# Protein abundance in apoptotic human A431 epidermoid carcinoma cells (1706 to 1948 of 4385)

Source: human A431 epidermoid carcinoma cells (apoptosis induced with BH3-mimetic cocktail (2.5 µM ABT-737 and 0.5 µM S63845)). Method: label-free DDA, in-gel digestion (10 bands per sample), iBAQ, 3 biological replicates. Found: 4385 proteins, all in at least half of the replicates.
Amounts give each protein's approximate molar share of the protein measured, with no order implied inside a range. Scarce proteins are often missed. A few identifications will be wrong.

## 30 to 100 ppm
ABI1 (Abl interactor 1); ACAA1 (3-ketoacyl-CoA thiolase, peroxisomal); ACOT1/ACOT2 (Acyl-coenzyme A thioesterase 1); ACTN2 (Alpha-actinin-2); ACYP1 (Acylphosphatase-1); ALG5 (Dolichyl-phosphate beta-glucosyltransferase); AMPD2 (AMP deaminase 2); AP1M2 (AP-1 complex subunit mu-2); AP3B1 (AP-3 complex subunit beta-1); ARFIP1 (Arfaptin-1); ASF1A (Histone chaperone ASF1A); BCAM (Basal cell adhesion molecule); BLVRA (Biliverdin reductase A); BRI3BP (BRI3-binding protein); BUD31 (Protein BUD31 homolog); CD2AP (CD2-associated protein); CD81 (CD81 antigen); CDK2 (Cyclin-dependent kinase 2); CDK5RAP3 (CDK5 regulatory subunit-associated protein 3); CDKN2AIPNL (CDKN2AIP N-terminal-like protein); CERS2 (Ceramide synthase 2); CHP1 (Calcineurin B homologous protein 1); CLDN4 (Claudin-4); CLPP (ATP-dependent Clp protease proteolytic subunit, mitochondrial); CLPTM1 (Putative lipid scramblase CLPTM1); CLUH (Clustered mitochondria protein homolog); CNPY3 (Protein canopy homolog 3).
COMMD3 (COMM domain-containing protein 3); COX6A1 (Cytochrome c oxidase subunit 6A1, mitochondrial); COX6B1 (Cytochrome c oxidase subunit 6B1); CRK (Adapter molecule crk); CRMP1 (Dihydropyrimidinase-related protein 1); CSK (Tyrosine-protein kinase CSK); CSNK1A1/CSNK1A1L (Casein kinase I isoform alpha); CSNK2A2 (Casein kinase II subunit alpha'); CUL4A (Cullin-4A); DCTPP1 (dCTP pyrophosphatase 1); DDX23 (Probable ATP-dependent RNA helicase DDX23); DDX47 (Probable ATP-dependent RNA helicase DDX47); DFFA (DNA fragmentation factor subunit alpha); DHODH (Dihydroorotate dehydrogenase (quinone), mitochondrial); DHX36 (ATP-dependent DNA/RNA helicase DHX36); DNAAF5 (Dynein axonemal assembly factor 5); DNAJC3 (DnaJ homolog subfamily C member 3); DPM1 (Dolichol-phosphate mannosyltransferase subunit 1); DYNLL2 (Dynein light chain 2, cytoplasmic); ECPAS (Proteasome adapter and scaffold protein ECM29); EIF2B2 (Translation initiation factor eIF2B subunit beta); EIF2B4 (Translation initiation factor eIF2B subunit delta); ELOVL1 (Very long chain fatty acid elongase 1); EMC1 (ER membrane protein complex subunit 1); EVPL (Envoplakin); EXOSC2 (Exosome complex component RRP4); FAF1 (FAS-associated factor 1).
FAF2 (FAS-associated factor 2); FAH (Fumarylacetoacetase); FKBP9 (Peptidyl-prolyl cis-trans isomerase FKBP9); FLOT1 (Flotillin-1); FXR1 (RNA-binding protein FXR1); GEMIN6 (Gem-associated protein 6); GIPC1 (PDZ domain-containing protein GIPC1); GLRX5 (Glutaredoxin-related protein 5, mitochondrial); GNPNAT1 (Glucosamine 6-phosphate N-acetyltransferase); GOLT1B (Vesicle transport protein GOT1B); GPX4 (Phospholipid hydroperoxide glutathione peroxidase GPX4); H1-4 (Histone H1.4); H2AX/H2AC1 (Histone H2AX); IDE (Insulin-degrading enzyme); IDH2 (Isocitrate dehydrogenase [NADP], mitochondrial); IFI35 (Interferon-induced 35 kDa protein); ILKAP (Integrin-linked kinase-associated serine/threonine phosphatase 2C); ITGAV (Integrin alpha-V); ITGB6 (Integrin beta-6); LAMP2 (Lysosome-associated membrane glycoprotein 2); LANCL2 (LanC-like protein 2); LETM1 (Mitochondrial proton/calcium exchanger protein); LHPP (Phospholysine phosphohistidine inorganic pyrophosphate phosphatase); LPCAT2 (Lysophosphatidylcholine acyltransferase 2); LRRC40 (Leucine-rich repeat-containing protein 40); MAPK14 (Mitogen-activated protein kinase 14); MATR3 (Matrin-3).
MBNL1/MBNL2 (Muscleblind-like protein 1); MCM5 (DNA replication licensing factor MCM5); MDN1 (Midasin); MED18 (Mediator of RNA polymerase II transcription subunit 18); METAP1 (Methionine aminopeptidase 1); METTL1 (tRNA (guanine-N(7)-)-methyltransferase); MIEN1 (Migration and invasion enhancer 1); MIPEP (Mitochondrial intermediate peptidase); MMAB (Corrinoid adenosyltransferase MMAB); MMP14 (Matrix metalloproteinase-14); MMS19 (MMS19 nucleotide excision repair protein homolog); MRPL11 (Large ribosomal subunit protein uL11m); MRPL19 (Large ribosomal subunit protein bL19m); MRPL27 (Large ribosomal subunit protein bL27m); MRPL28 (Large ribosomal subunit protein bL28m); MRPL58 (Large ribosomal subunit protein mL62); MRPS14 (Small ribosomal subunit protein uS14m); MRPS17 (Small ribosomal subunit protein uS17m); MRPS22 (Small ribosomal subunit protein mS22); MRPS26 (Small ribosomal subunit protein mS26); MRPS35 (Small ribosomal subunit protein mS35); MRPS9 (Small ribosomal subunit protein uS9m); MYCBP (c-Myc-binding protein); MYO6 (Unconventional myosin-VI); NCBP2 (Nuclear cap-binding protein subunit 2); NDRG3 (Protein NDRG3); NDUFAF3 (NADH dehydrogenase [ubiquinone] 1 alpha subcomplex assembly factor 3).
NDUFAF4 (NADH dehydrogenase [ubiquinone] 1 alpha subcomplex assembly factor 4); NDUFB8 (NADH dehydrogenase [ubiquinone] 1 beta subcomplex subunit 8, mitochondrial); NDUFS1 (NADH-ubiquinone oxidoreductase 75 kDa subunit, mitochondrial); NDUFS8 (NADH dehydrogenase [ubiquinone] iron-sulfur protein 8, mitochondrial); NHLRC2 (NHL repeat-containing protein 2); NIPSNAP3A (Protein NipSnap homolog 3A); NMI (N-myc-interactor); NOLC1 (Nucleolar and coiled-body phosphoprotein 1); NPM3 (Nucleoplasmin-3); NRDC (Nardilysin); NTPCR (Cancer-related nucleoside-triphosphatase); NUDCD1 (NudC domain-containing protein 1); NUP155 (Nuclear pore complex protein Nup155); NUP43 (Nucleoporin Nup43); NUP50 (Nuclear pore complex protein Nup50); NUP85 (Nuclear pore complex protein Nup85); OXA1L (Mitochondrial inner membrane protein OXA1L); OXSR1 (Serine/threonine-protein kinase OSR1); P4HA1 (Prolyl 4-hydroxylase subunit alpha-1); P4HA2 (Prolyl 4-hydroxylase subunit alpha-2); PABPC4 (Polyadenylate-binding protein 4); PACSIN3 (Protein kinase C and casein kinase substrate in neurons protein 3); PAFAH1B1 (Platelet-activating factor acetylhydrolase IB subunit beta); PCYT1A (Choline-phosphate cytidylyltransferase A); PDCD4 (Programmed cell death protein 4); PDPR (Pyruvate dehydrogenase phosphatase regulatory subunit, mitochondrial); PITHD1 (PITH domain-containing protein 1).
PITPNA (Phosphatidylinositol transfer protein alpha isoform); PLOD1 (Procollagen-lysine,2-oxoglutarate 5-dioxygenase 1); PLSCR1 (Phospholipid scramblase 1); PMVK (Phosphomevalonate kinase); POLR2E (DNA-directed RNA polymerases I, II, and III subunit RPABC1); PPM1F (Protein phosphatase 1F); PSMB10 (Proteasome subunit beta type-10); PSMD9 (26S proteasome non-ATPase regulatory subunit 9); PSMG1 (Proteasome assembly chaperone 1); PTCD3 (Small ribosomal subunit protein mS39); PTP4A2 (Protein tyrosine phosphatase type IVA 2); PTPN11 (Tyrosine-protein phosphatase non-receptor type 11); PYCR3 (Pyrroline-5-carboxylate reductase 3); RAB35 (Ras-related protein Rab-35); RALB (Ras-related protein Ral-B); RBM12 (RNA-binding protein 12); RHOT2 (Mitochondrial Rho GTPase 2); RPS6KA3 (Ribosomal protein S6 kinase alpha-3); S100A7 (Protein S100-A7); SAP18 (Histone deacetylase complex subunit SAP18); SEC63 (Translocation protein SEC63 homolog); SEPTIN10 (Septin-10); SERPINB3 (Serpin B3); SF3B2 (Splicing factor 3B subunit 2); SH3BGRL2 (SH3 domain-binding glutamic acid-rich-like protein 2); SH3BP1/BARGIN (SH3 domain-binding protein 1); SH3GLB2 (Endophilin-B2).
SLC16A1 (Monocarboxylate transporter 1); SLC30A7 (Zinc transporter 7); SMARCA5 (SWI/SNF-related matrix-associated actin-dependent regulator of chromatin subfamily A member 5); SMARCB1 (SWI/SNF-related matrix-associated actin-dependent regulator of chromatin subfamily B member 1); SMARCC2 (SWI/SNF complex subunit SMARCC2); SNX1 (Sorting nexin-1); SRSF10 (Serine/arginine-rich splicing factor 10); STAT1 (Signal transducer and activator of transcription 1-alpha/beta); STK3 (Serine/threonine-protein kinase 3); STX7 (Syntaxin-7); STXBP2 (Syntaxin-binding protein 2); SUCLA2 (Succinate--CoA ligase [ADP-forming] subunit beta, mitochondrial); SUGT1 (Protein SGT1 homolog); SURF1 (Surfeit locus protein 1); SURF2 (Surfeit locus protein 2); SYAP1 (Synapse-associated protein 1); TAP2 (Antigen peptide transporter 2); TBCB (Tubulin-folding cofactor B); TCOF1 (Treacle protein); TMA16 (Translation machinery-associated protein 16); TMEM205 (Transmembrane protein 205); TMX3 (Protein disulfide-isomerase TMX3); TPD52L1 (Tumor protein D53); TXNRD2 (Thioredoxin reductase 2, mitochondrial); UAP1 (UDP-N-acetylhexosamine pyrophosphorylase); UBA3 (NEDD8-activating enzyme E1 catalytic subunit); UBE2D2 (Ubiquitin-conjugating enzyme E2 D2).
UBE2R2 (Ubiquitin-conjugating enzyme E2 R2); UPP1 (Uridine phosphorylase 1); VSNL1 (Visinin-like protein 1); WASF2 (Actin-binding protein WASF2); YKT6 (Synaptobrevin homolog YKT6); ZFPL1 (Zinc finger protein-like 1).

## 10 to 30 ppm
ABCD3 (ATP-binding cassette sub-family D member 3); C12orf57 (Protein C10); CCDC124 (Coiled-coil domain-containing protein 124); CCS (Copper chaperone for superoxide dismutase); CERS6 (Ceramide synthase 6); CHID1 (Chitinase domain-containing protein 1); CUL3 (Cullin-3); DCTN1 (Dynactin subunit 1).
DHX16 (Pre-mRNA-splicing factor ATP-dependent RNA helicase DHX16); DUSP23 (Dual specificity protein phosphatase 23); EMG1 (Ribosomal RNA small subunit methyltransferase NEP1); ESRP1 (Epithelial splicing regulatory protein 1); GNB1L (Guanine nucleotide-binding protein subunit beta-like protein 1); GNS (N-acetylglucosamine-6-sulfatase); GRSF1 (G-rich sequence factor 1); KLC3 (Kinesin light chain 3).
LRRC1 (Leucine-rich repeat-containing protein 1); MCMBP (Mini-chromosome maintenance complex-binding protein); MRPS25 (Small ribosomal subunit protein mS25); MYH10 (Myosin-10); NCBP1 (Nuclear cap-binding protein subunit 1); NCK1 (SH2/SH3 adapter protein NCK1); NDUFB5 (NADH dehydrogenase [ubiquinone] 1 beta subcomplex subunit 5, mitochondrial); NDUFB9 (NADH dehydrogenase [ubiquinone] 1 beta subcomplex subunit 9).
NDUFV2 (NADH dehydrogenase [ubiquinone] flavoprotein 2, mitochondrial); NMD3 (60S ribosomal export protein NMD3); NUBPL (Iron-sulfur cluster transfer protein NUBPL); PEPD (Xaa-Pro dipeptidase); PFKFB2 (6-phosphofructo-2-kinase/fructose-2,6-bisphosphatase 2); PLAA (Phospholipase A-2-activating protein); PNPO (Pyridoxine-5'-phosphate oxidase); PPP1R13L (RelA-associated inhibitor).
PRPF4 (U4/U6 small nuclear ribonucleoprotein Prp4); QNG1 (Queuosine 5'-phosphate N-glycosylase/hydrolase); RAB22A (Ras-related protein Rab-22A); RAB8A (Ras-related protein Rab-8A); RPP30 (Ribonuclease P protein subunit p30); RRP12 (RRP12-like protein); SART3 (Spliceosome associated factor 3, U4/U6 recycling protein); SNF8 (Vacuolar-sorting protein SNF8).
SRSF5 (Serine/arginine-rich splicing factor 5); SRXN1 (Sulfiredoxin-1); STAT3 (Signal transducer and activator of transcription 3); TRMT61A (tRNA (adenine(58)-N(1))-methyltransferase catalytic subunit TRMT61A); UBE2E3/UBE2E2 (Ubiquitin-conjugating enzyme E2 E3); UBL4A (Ubiquitin-like protein 4A); UFL1 (E3 UFM1-protein ligase 1); UGT1A6/UGT1A9/UGT1A1/… (UDP-glucuronosyltransferase 1A6).